SDAD1 (Protein SDA1 homolog) in Homo sapiens (entries 1 to 294 of 588)

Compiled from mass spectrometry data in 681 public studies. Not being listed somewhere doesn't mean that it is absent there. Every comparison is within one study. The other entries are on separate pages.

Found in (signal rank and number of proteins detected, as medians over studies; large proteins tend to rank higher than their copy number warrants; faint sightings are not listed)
  fibroblasts (Homo sapiens with Human betaherpesvirus 5) — #770 of 6900 (1 study)
  metastatic pancreatic ductal adenocarcinoma tumor — #790 of 7000 (1 study)
  CHP-212 cells — #420 of 1900 (1 study)
  GSC456 glioblastoma stem cells — #910 of 7000 (1 study)
  ovarian clear cell carcinoma cells — #930 of 6100 (1 study)
  D283 Med cells — #1200 of 9600 (1 study)
  MEL202 R625G-DEG cells — #1200 of 7900 (1 study)
  MDA-MB-231-LM2 cells — #1000 of 5600 (1 study)
  myotubes — #1000 of 4800 (1 study)
  Flp-In T-REx 293 cells — #1300 of 8300 (1 study)
  RC-K8 cells — #1300 of 7800 (1 study)
  NCI-H929 cells — #1400 of 8500 (1 study)
  SNU-C5 cells (Homo sapiens with Escherichia coli) — #1400 of 9100 (1 study)
  SEM cells — #1400 of 8100 (1 study)
  TIG-3 cells — #1200 of 6700 (1 study)
  HEK293 Flp-In cells — #1400 of 8400 (1 study)
  JJN-3 cells — #1400 of 8400 (1 study)
  Huh7 cells (Homo sapiens with MERS coronavirus) — #1300 of 6900 (1 study)
  melanoma — #1400 of 7400 (2 studies, 680 to 2100)
  embryoid bodies — #1400 of 7200 (1 study)
  giant cell tumor of bone cells — #1400 of 7000 (1 study)
  T-ALL cells — #1400 of 7500 (1 study)
  cultured breast cell line — #1400 of 6900 (1 study)
  OCI-Ly1 cells — #1500 of 7900 (1 study)
  NCI-H1568 cells — #1400 of 7200 (1 study)
  SNU-C5 cells — #1500 of 8000 (1 study)
  LM2 cells — #1500 of 7400 (1 study)
  JeKo-1 cells — #1300 of 5500 (1 study)
  1BR3-hTERT cells — #1500 of 7400 (1 study)
  tumor pericytes — #1300 of 5600 (1 study)
  pancreatic cancer cells — #1500 of 6300 (3 studies, 1100 to 2700)
  embryonic stem cells — #1600 of 7100 (6 studies, 1200 to 2600)
  LS174T cells — #1500 of 6000 (1 study)
  CHME3 cells — #1200 of 3800 (1 study)
  HaCaT cells (Homo sapiens with Human alphaherpesvirus 1) — #1500 of 5800 (1 study)
  osteosarcoma cells — #1600 of 7100 (1 study)
  LNCaP AI cells — #1600 of 6700 (1 study)
  Merkel cell carcinoma xenograft tumor (Homo sapiens with Mus musculus) — #2000 of 11000 (1 study)
  iPSC-derived cardiomyocyte differentiation culture — #1300 of 4400 (1 study)
  SK-BR-3 cells — #1500 of 5600 (3 studies, 600 to 1900)
  HLE-B3 cells — #1400 of 4600 (1 study)
  HAP1 cells — #1700 of 7100 (10 studies, middle half 1600 to 2400)
  A549 cells (Homo sapiens with Influenza A virus) — #1900 of 8600 (3 studies, 1700 to 3700)
  Caco-2 cells — #1600 of 5700 (4 studies, 58 to 2100)
  bone marrow mesenchymal stem cells — #1800 of 7100 (1 study)
  iPSC-derived cardiac cells — #1700 of 6800 (1 study)
  BLM cells — #1900 of 7700 (1 study)
  kidney tubular epithelial cells — #2000 of 9200 (1 study)
  LS180 cells — #2200 of 11000 (1 study)
  MD55A3 cells — #1900 of 7700 (1 study)
  glioma stem cells — #1800 of 7000 (3 studies, 730 to 1900)
  HT-29 cells — #1900 of 7500 (5 studies, 1200 to 4500)
  GP2d cells — #1700 of 6200 (1 study)
  K029A cells — #1800 of 6600 (1 study)
  HT-1080 cells — #1700 of 6200 (4 studies, 1300 to 1700)
  HL-60 cells — #1600 of 5500 (4 studies, 1500 to 2400)
  lymphoma cell lines — #2100 of 9100 (1 study)
  Flp-In 293 cells — #1900 of 7700 (1 study)
  mesangial cells — #1800 of 6800 (1 study)
  Huh7 cells (Homo sapiens with SARS coronavirus) — #1800 of 6500 (1 study)
  N/TERT-1 keratinocytes — #1800 of 6900 (1 study)
  SW1990 cells — #1900 of 7000 (1 study)
  MCF7 and T47D cells — #1900 of 7400 (1 study)
  NALM-6 cells — #2000 of 8100 (1 study)
  PLB-985 cells — #1700 of 5900 (1 study)
  induced pluripotent stem cells — #1900 of 7300 (15 studies, middle half 1200 to 2500)
  trophectoderm-like cells — #2100 of 8600 (1 study)
  EBC-1 cells — #1900 of 7100 (1 study)
  MOLT-4 cells — #1700 of 5600 (2 studies, 1300 to 2100)
  NBL-S cells — #1400 of 3900 (1 study)
  SK-MEL-28 cells — #2400 of 11000 (1 study)
  stem cell-derived cerebral organoids — #1700 of 5600 (1 study)
  lung tumor — #1900 of 6800 (2 studies, 1800 to 2000)
  SK-MEL-147 cells — #2100 of 8000 (1 study)
  HFFF-TERT fibroblasts (Homo sapiens with Human betaherpesvirus 5) — #2000 of 7000 (2 studies, 1800 to 2200)
  WM239A cells — #2000 of 7200 (1 study)
  RKO cells — #1800 of 5600 (8 studies, middle half 1500 to 2200)
  iPSC-derived cardiomyocytes — #1900 of 6700 (2 studies, 1200 to 2700)
  MDA-MB-231 cells — #1700 of 4900 (28 studies, middle half 1300 to 2200)
  fibroblasts (Homo sapiens with human cytomegalovirus) — #1900 of 6600 (1 study)
  SKM-1 cells — #1900 of 6000 (1 study)
  HCT116 cells — #1800 of 5700 (28 studies, middle half 1400 to 2300)
  KM12L4a cells — #1800 of 5600 (1 study)
  MDA-MB-435 cells — #1100 of 2000 (1 study)
  Ramos cells — #1800 of 5500 (4 studies, 1700 to 2200)
  PNT1A cells — #1800 of 5300 (1 study)
  glioblastoma cells — #2100 of 7200 (3 studies, 2000 to 4900)
  EOL-1 cells — #1900 of 5900 (1 study)
  UT-7 cells — #1900 of 5900 (1 study)
  HFFF-TERT fibroblasts — #2100 of 6900 (2 studies, 1900 to 2200)
  pancreas — #2000 of 6200 (1 study)
  SW480 cells — #2100 of 6900 (7 studies, 1200 to 3300)
  neural progenitor cells — #2200 of 7500 (2 studies, 1900 to 2500)
  iPS cells — #1700 of 4300 (3 studies, 1500 to 2900)
  LS1034 cells — #2200 of 7900 (1 study)
  CuFi-5 cells — #1500 of 3700 (1 study)
  SU.86.86 cells — #2200 of 7900 (1 study)
  osteoblasts — #2100 of 7100 (1 study)
  1321N1 cells — #2600 of 11000 (1 study)
  AML cells — #2000 of 6200 (2 studies, 880 to 3100)
  HMy2.C1R cells — #2200 of 7700 (1 study)
  KM12 cells — #1900 of 5500 (2 studies, 1700 to 2100)
  ME-1 cells — #1900 of 5800 (1 study)
  cultured cancer cells — #2300 of 8300 (1 study)
  HFFF-TERT fibroblasts (Homo sapiens with Vaccinia virus) — #2100 of 6900 (2 studies, 2000 to 2200)
  SF188 cells — #1300 of 2800 (1 study)
  OCI-AML2 cells — #1900 of 5200 (2 studies, 1500 to 2300)
  AC16 cells — #2100 of 6500 (2 studies, 450 to 3700)
  MM6 cells — #2000 of 5900 (1 study)
  PL-21 cells — #2000 of 5700 (1 study)
  neural stem cells — #2400 of 8400 (2 studies, 1500 to 3300)
  SIG-M5 cells — #2000 of 5800 (1 study)
  HPAC cells — #2000 of 6100 (1 study)
  SW620 cells — #2100 of 6700 (4 studies, 1900 to 2500)
  A549 cells (Homo sapiens with Simian adenovirus Y25 with Severe acute respiratory syndrome coronavirus 2) — #2100 of 6400 (1 study)
  mesenchymal stem cells — #2200 of 6900 (2 studies, 1500 to 2900)
  KCNR cells — #2500 of 8700 (1 study)
  MAST109 cells — #2500 of 8700 (1 study)
  LNCaP cells — #2100 of 6100 (6 studies, 1600 to 2500)
  A375 cells — #2100 of 6000 (13 studies, middle half 1700 to 2700)
  MIA PaCa-2 cells — #2100 of 6100 (8 studies, middle half 1900 to 2200)
  gastric cancer cell lines — #2300 of 7500 (1 study)
  Calu-3 cells (Homo sapiens with Severe acute respiratory syndrome coronavirus 2) — #2300 of 7400 (3 studies, 1900 to 4000)
  NLF cells — #1600 of 3600 (1 study)
  BE(2)-C cells — #2000 of 5400 (2 studies, 1700 to 2300)
  cancer cell lines — #2300 of 6900 (2 studies, 1800 to 2700)
  Kasumi-1 cells — #1800 of 4200 (3 studies, 1200 to 2200)
  dermal microvascular endothelial cells — #2200 of 6700 (2 studies, 1900 to 2600)
  Jurkat cells — #2200 of 6500 (15 studies, middle half 2000 to 2600)
  hESC-derived organoids — #2300 of 7200 (1 study)
  OMM2.3 cells — #1600 of 3300 (1 study)
  A549-ACE2 cells (Homo sapiens with Severe acute respiratory syndrome coronavirus 2) — #2100 of 5700 (3 studies, 1900 to 2200)
  THP-1 macrophages (Homo sapiens with Vaccinia virus) — #2400 of 7200 (1 study)
  PEO1 cells — #2200 of 6300 (1 study)
  HSC-6 cells — #1600 of 3200 (1 study)
  LGG275 astrocytoma cells — #2000 of 5300 (1 study)
  OCI-AML5 cells — #2100 of 5900 (1 study)
  Huh7 cells (Homo sapiens with Severe acute respiratory syndrome coronavirus 2) — #2400 of 7600 (1 study)
  NB1 cells — #2600 of 8300 (2 studies, 1200 to 3900)
  OV231 cells — #2400 of 7200 (1 study)
  T-REx-293 cells — #2400 of 7100 (2 studies, 2000 to 2700)
  HEK293T cells — #2200 of 5800 (31 studies, middle half 1500 to 2800)
  midbrain organoids — #2200 of 6300 (1 study)
  RPMI-8226 cells — #2200 of 6200 (2 studies, 2100 to 2400)
  BT-549 cells — #2400 of 7000 (3 studies, 1700 to 3100)
  A549-ACE2 cells — #2200 of 5700 (3 studies, 1900 to 2300)
  valve interstitial cells — #2500 of 7600 (1 study)
  OVCAR-8 cells — #2300 of 6300 (2 studies, 2000 to 2500)
  SCC-25 cells — #1600 of 3300 (1 study)
  A2780 cells — #2500 of 7600 (2 studies, 2400 to 2600)
  SD-1 cells — #2200 of 5700 (1 study)
  A431 cells — #2600 of 8000 (2 studies, 2200 to 2900)
  A-498 cells — #2500 of 7400 (1 study)
  T2 cells — #2000 of 4700 (1 study)
  HaCaT cells — #2700 of 8400 (3 studies, 1400 to 4000)
  iPSC-derived endothelial cells — #2400 of 6700 (1 study)
  293T cells — #2500 of 7600 (1 study)
  293T cells (Homo sapiens with Severe acute respiratory syndrome coronavirus 2) — #2500 of 7600 (1 study)
  cervical squamous cell carcinoma cells — #2300 of 6300 (1 study)
  U2OS cells — #2400 of 6500 (14 studies, middle half 2000 to 2800)
  pericytes — #2400 of 6500 (1 study)
  U-87 MG cells — #2600 of 7900 (2 studies, 2300 to 2900)
  A549-ACE2 cells (Homo sapiens with Severe acute respiratory syndrome-related coronavirus) — #2200 of 5700 (1 study)
  DAOY cells — #2300 of 5900 (2 studies, 2000 to 2500)
  KYSE-270 cells — #2700 of 8300 (1 study)
  T47D cells — #2200 of 5700 (4 studies, 1500 to 3000)
  HEK293T cells (Homo sapiens with Severe acute respiratory syndrome coronavirus 2) — #2100 of 5200 (1 study)
  NCI-H660 cells — #2900 of 9500 (1 study)
  foreskin fibroblasts — #2500 of 7200 (1 study)
  U1 cells (Homo sapiens with Human immunodeficiency virus 1) — #2400 of 6400 (1 study)
  CD8+ CAR-T cells — #2400 of 6400 (1 study)
  HPNE cells — #2100 of 4900 (1 study)
  Hs 578T cells — #2300 of 5800 (1 study)
  KG-1a cells — #2300 of 6000 (1 study)
  KG-1 cells — #2300 of 6000 (1 study)
  H441 cells — #2600 of 7600 (3 studies, 2000 to 3200)
  A1847 cells — #2000 of 4400 (1 study)
  HEK293 cells — #2500 of 6700 (36 studies, middle half 2100 to 2900)
  Mono-Mac-6 cells — #2400 of 6000 (1 study)
  MCF10A cells — #2600 of 7200 (5 studies, 1400 to 3700)
  naive pluripotent stem cells — #2000 of 4300 (1 study)
  SCaBER cells — #2300 of 5400 (1 study)
  PSN1 cells — #2900 of 8900 (1 study)
  brain endothelial cells — #2900 of 8500 (1 study)
  SUM159PT cells — #2300 of 5600 (5 studies, 870 to 2500)
  pluripotent stem cells — #2300 of 5600 (1 study)
  451Lu cells — #2000 of 4000 (1 study)
  MRC-5 cells — #2100 of 4700 (2 studies, 1700 to 2600)
  prostate cancer cells — #2900 of 8400 (2 studies, 2800 to 2900)
  fibroblasts — #2600 of 7000 (4 studies, 1100 to 3100)
  U937 cells — #2400 of 5800 (5 studies, 1800 to 2500)
  ML-2 cells — #2400 of 5800 (1 study)
  K562 cells — #2500 of 6200 (19 studies, middle half 1700 to 3200)
  A375R cells — #2400 of 5600 (1 study)
  SeAx cells — #1900 of 3500 (1 study)
  KM12C cells — #2600 of 6800 (1 study)
  CD4+ T cells — #2800 of 7700 (2 studies, 2500 to 3000)
  ARPE-19 cells — #2600 of 6600 (2 studies, 2200 to 3000)
  placenta barrier model — #2700 of 7000 (1 study)
  MCF-7 cells — #2700 of 7000 (14 studies, middle half 1800 to 3200)
  OKF6/TERT1 cells — #2100 of 4100 (1 study)
  OMM2.5 cells — #1800 of 3400 (1 study)
  IMR-90 cells — #2800 of 7500 (1 study)
  OVCAR-3 cells — #3000 of 8700 (2 studies, 2300 to 3600)
  Panc 10.05 cells — #2400 of 5500 (1 study)
  aortic endothelial cells — #3000 of 8600 (1 study)
  breast — #2500 of 5900 (1 study)
  U251 cells — #2600 of 6600 (2 studies, 2300 to 3000)
  VCaP cells — #2600 of 6300 (2 studies, 2400 to 2700)
  RS4;11 cells — #2500 of 5800 (1 study)
  OECM-1 cells — #2600 of 6700 (1 study)
  bone marrow plasma cells — #2500 of 5900 (1 study)
  SNU-423 cells — #2600 of 6600 (1 study)
  HFFF2 cells (Homo sapiens with Human betaherpesvirus 5) — #2700 of 6800 (1 study)
  HEL92.1.7 cells — #2500 of 5800 (1 study)
  MRC-5 cells (Homo sapiens with Simian adenovirus Y25 with Severe acute respiratory syndrome coronavirus 2) — #2500 of 5900 (1 study)
  H460 cells — #2300 of 4800 (2 studies, 1700 to 2800)
  HCT-15 cells — #2400 of 5400 (1 study)
  Caco-2 cells (Homo sapiens with Severe acute respiratory syndrome coronavirus 2) — #2300 of 5100 (4 studies, 2000 to 3100)
  colorectal cancer organoids — #2600 of 6300 (2 studies, 1700 to 3500)
  VL-17A cells — #2600 of 6100 (1 study)
  pericytes (Homo sapiens with Human immunodeficiency virus 1 with Severe acute respiratory syndrome coronavirus 2) — #2700 of 6500 (1 study)
  OV81.2 cells — #2800 of 7200 (1 study)
  tumor — #2600 of 6200 (1 study)
  kidney endothelial cells — #3100 of 8500 (1 study)
  TEX cells — #2800 of 6800 (1 study)
  MEG-01 cells — #2900 of 7300 (2 studies, 2700 to 3100)
  Huh7 cells — #2900 of 7400 (9 studies, middle half 2400 to 3500)
  pericytes (Homo sapiens with Severe acute respiratory syndrome coronavirus 2) — #2700 of 6500 (1 study)
  Ewing sarcoma xenograft tumors (Homo sapiens with Mus musculus) — #2500 of 5600 (1 study)
  HepG2 cells — #2800 of 7000 (16 studies, middle half 2100 to 3200)
  OCI cells — #1800 of 2900 (1 study)
  BT-20 cells — #3100 of 8100 (1 study)
  HMC3 cells — #3100 of 8100 (2 studies, 3000 to 3100)
  HUVEC — #3000 of 7500 (4 studies, 2700 to 4900)
  iPSC-derived neurons — #2800 of 6900 (5 studies, 1300 to 4700)
  T24 cells — #3000 of 7700 (2 studies, 1800 to 4200)
  OCI-AML3 cells — #2300 of 4300 (3 studies, 1300 to 2900)
  RD cells — #3000 of 7700 (2 studies, 2100 to 4000)
  umbilical vein endothelial cells — #2700 of 5900 (2 studies, 2600 to 2700)
  Capan-2 cells — #2400 of 4900 (1 study)
  DLD-1 cells — #2400 of 4600 (7 studies, 1500 to 2900)
  HFFF2 cells — #2800 of 6700 (1 study)
  SK-MEL-2 cells — #2800 of 6600 (1 study)
  Calu-3 cells — #3000 of 7400 (2 studies, 2100 to 3900)
  PC-3 cells — #3000 of 7200 (6 studies, 2000 to 4500)
  vertebra bone marrow — #2600 of 5400 (1 study)
  lung endothelial cells — #3200 of 8500 (1 study)
  ChiPS4 cells — #2200 of 3900 (1 study)
  LX-2 cells — #3000 of 7300 (2 studies, 2300 to 3800)
  fibroblasts (Homo sapiens with Murine respirovirus) — #3000 of 7300 (1 study)
  GAMG cells — #3000 of 7000 (2 studies, 2700 to 3300)
  lentoid bodies — #3300 of 8700 (1 study)
  MDA-MB-468 cells — #2900 of 6700 (3 studies, 2300 to 4000)
  MO3.13 cells — #2000 of 3200 (1 study)
  MOLM-13 cells — #2700 of 5800 (3 studies, 1400 to 3500)
  SET-2 cells — #2800 of 5900 (1 study)
  T cells — #2400 of 4400 (5 studies, 1700 to 3300)
  NCI-H1975 cells — #3200 of 7900 (1 study)
  H9 embryonic stem cells — #2400 of 4600 (1 study)
  naive T cells — #2700 of 5400 (1 study)
  MM.1S cells — #2800 of 5900 (7 studies, 1700 to 3500)
  NB4 cells — #2800 of 6000 (1 study)
  liver endothelial cells — #3400 of 8400 (1 study)
  SKOV3-IP1 cells — #2900 of 6300 (1 study)
  DU145 cells — #2900 of 6200 (2 studies, 2500 to 3300)
  THP-1 cells — #2900 of 6100 (10 studies, middle half 2500 to 3200)
  BT-474 cells — #2800 of 5800 (4 studies, 1600 to 3500)
  A549 cells — #3200 of 7400 (16 studies, middle half 2600 to 3900)
  MFM223 and MDA-MB-231 cells — #3100 of 6900 (1 study)
  CD34+ hematopoietic stem/progenitor cells — #3100 of 7000 (1 study)
  UM-UC-3 cells — #2600 of 5200 (1 study)
  activated CD4+ T cells — #2200 of 3400 (1 study)
  SK-N-BE(2) cells — #3000 of 6600 (2 studies, 2800 to 3200)
  peripheral blood mononuclear cells — #2900 of 6300 (3 studies, 2300 to 4400)
  SH-SY5Y cells — #3200 of 7500 (11 studies, middle half 2500 to 3400)
  MV4-11 cells — #3100 of 7000 (4 studies, 2400 to 3700)
  hTERT RPE-1 cells — #3300 of 7800 (2 studies, 1900 to 4700)
  A549 cells (Homo sapiens with Human adenovirus C serotype 5) — #2800 of 5600 (1 study)
  Hep3B2.1-7 cells — #3100 of 6600 (1 study)
  KMS-34 cells — #2600 of 4700 (1 study)
  KM12SM cells — #3100 of 6700 (1 study)
  Ewing sarcoma cells — #3200 of 7300 (1 study)
  2102Ep cells — #2200 of 3200 (1 study)
  RPTEC/TERT1 cells — #2400 of 4000 (1 study)
  iPSC-derived neural cells — #3500 of 8300 (1 study)
  THP-1 macrophages — #2900 of 5500 (3 studies, 2100 to 3800)
  JSQ-3 cells — #2200 of 3300 (1 study)
  blood outgrowth endothelial cells — #3500 of 8300 (1 study)
  ERα-CALUX cells — #2700 of 4700 (1 study)
  retinal pigment epithelium — #3300 of 7100 (1 study)
  MelJuSo cells — #2800 of 5000 (2 studies, 2100 to 3400)
  induced regulatory T cells — #2300 of 3500 (1 study)
  urothelial tumoroids — #2400 of 3800 (1 study)